Cardiomyocyte Rev-erb alpha/beta knockout versus wild-type mouse heart ventricles at ZT18

Rev-erb alpha and beta are clock nuclear receptors that repress transcription of metabolic and clock genes. Hearts lacking both in cardiomyocytes were compared with wild-type hearts at ZT18, in the middle of the dark phase, when mice are active and feeding. The knockout myocardium is reported to lean more heavily on carbohydrate use at this time. Ventricle metabolites were measured with a targeted LC-MS/MS panel.

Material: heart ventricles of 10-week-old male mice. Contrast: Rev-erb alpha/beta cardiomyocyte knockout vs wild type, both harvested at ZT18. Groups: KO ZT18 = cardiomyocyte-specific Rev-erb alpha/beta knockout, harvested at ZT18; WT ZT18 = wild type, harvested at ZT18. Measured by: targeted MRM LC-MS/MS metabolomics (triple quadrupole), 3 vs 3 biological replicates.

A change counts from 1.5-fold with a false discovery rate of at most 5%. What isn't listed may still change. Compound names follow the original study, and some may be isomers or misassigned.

Of 65 compounds tested, 2 were higher and 6 lower in “KO ZT18” than in “WT ZT18”.

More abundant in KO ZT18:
Metabolite,Fold,Same direction in
Aspartic acid,3.7-fold,3/3
Spermidine,3.3-fold,3/3

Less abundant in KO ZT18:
Metabolite,Fold,Same direction in
Spermine,2.7-fold,3/3
CAR 5:0,2.6-fold,3/3
CAR 3:0,2.4-fold,3/3
cis-Aconitic acid,2.2-fold,3/3
CAR 2:0,2.1-fold,3/3
Glycerol 3-phosphate,1.6-fold,3/3

Aspartate and spermidine are higher in knockout hearts, while spermine falls, so these two polyamines move in opposite directions. Short-chain acylcarnitines (CAR 2:0, 3:0, 5:0), cis-aconitate and glycerol 3-phosphate are lower in knockout hearts in the active phase.